SF1 splicing factor 1, Sus scrofa [A0A287BC34]

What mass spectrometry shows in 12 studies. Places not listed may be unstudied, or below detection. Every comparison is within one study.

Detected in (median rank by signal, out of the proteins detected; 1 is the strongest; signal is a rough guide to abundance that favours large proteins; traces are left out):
peripheral blood mononuclear cells [rank 480 of 2800 (1 study)]
pancreatic ductal organoids [rank 1100 of 8300 (1 study)]
lung [rank 890 of 4200 (2 studies, 780 to 1000)]
pancreas [rank 1200 of 6500 (2 studies, 1100 to 1200)]
longissimus dorsi muscle [rank 1100 of 5100 (1 study)]
airway leukocytes [rank 760 of 2400 (1 study)]
anterior pituitary cells [rank 1400 of 6400 (1 study)]
granulosa cells [rank 1300 of 4300 (1 study)]
pituitary gland [rank 1600 of 6400 (1 study)]
left atrium [rank 1400 of 5200 (1 study)]
lung lower lobe [rank 1100 of 3200 (1 study)]
right ventricle [rank 1400 of 5000 (1 study)]
right atrium [rank 1500 of 5200 (1 study)]
left ventricle [rank 1500 of 5000 (1 study)]
lung upper lobe [rank 1300 of 2900 (1 study)]

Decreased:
6 months vs 0 months old, large-body Lijiang pigs [longissimus dorsi muscle of large-body Lijiang pigs]: 2× (n=3)
6 months vs 0 months old, small-body Lijiang pigs [longissimus dorsi muscle of small-body Lijiang pigs]: 1.7× (n=3)